## Signal transduction histidine-protein kinase BaeS (baeS), Escherichia coli [P30847]

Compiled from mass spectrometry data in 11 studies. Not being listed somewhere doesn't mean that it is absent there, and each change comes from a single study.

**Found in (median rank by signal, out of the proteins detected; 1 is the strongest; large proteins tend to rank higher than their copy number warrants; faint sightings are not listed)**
• cultured cells | no. 1300 of 2400 (8 studies, middle half 1100 to 1600)
• cultured cells (Escherichia coli with Escherichia virus T7) | no. 1900 of 2700 (1 study)

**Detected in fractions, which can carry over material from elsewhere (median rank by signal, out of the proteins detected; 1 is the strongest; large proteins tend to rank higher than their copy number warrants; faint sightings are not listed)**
• cultured cells, membrane vesicles, gradient fraction 4 | no. 480 of 2000 (1 study)
• cultured cells, membrane vesicles, gradient fraction 3 | no. 480 of 1600 (1 study)
• cultured cells, membrane vesicles, gradient fraction 5 | no. 530 of 2000 (1 study)

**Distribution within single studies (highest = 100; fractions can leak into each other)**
• fractions of cultured cells: membrane vesicles, gradient fraction 4 100, membrane vesicles, gradient fraction 3 86, membrane vesicles, gradient fraction 5 84, membrane vesicles, gradient fraction 6 66, down to membrane vesicles, gradient fraction 8 36

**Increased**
• fur deletion vs wild type, anaerobic growth — uropathogenic Escherichia coli CFT073 cells grown in MOPS glucose minimal medium — 3.5x (n=3)
• fur ryhB double deletion vs wild type, anaerobic growth — uropathogenic Escherichia coli CFT073 cells grown in MOPS glucose minimal medium — 3.8x (n=3)
• fur ryhB double deletion vs wild type, aerobic growth — uropathogenic Escherichia coli CFT073 cells grown in MOPS glucose minimal medium — 2.5x (n=3)
• nitroxoline-resistant mutant M1 vs wild type — Escherichia coli ATCC 25922 grown to early stationary phase in Mueller-Hinton broth — 3.2x (n=4)
• nitroxoline-resistant mutant M7 vs wild type — Escherichia coli ATCC 25922 grown to early stationary phase in Mueller-Hinton broth — 3x (n=4)
• tolC ybjP double deletion vs wild type, stationary phase — Escherichia coli BW25113 cells grown in Mueller Hinton broth, stationary phase — 1.9x (n=3)

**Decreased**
• hfq deletion vs wild type — Escherichia coli K-12 MG1655 cells grown in Gutnick minimal medium and nitrogen-starved for 24 h — 1.7x (n=3)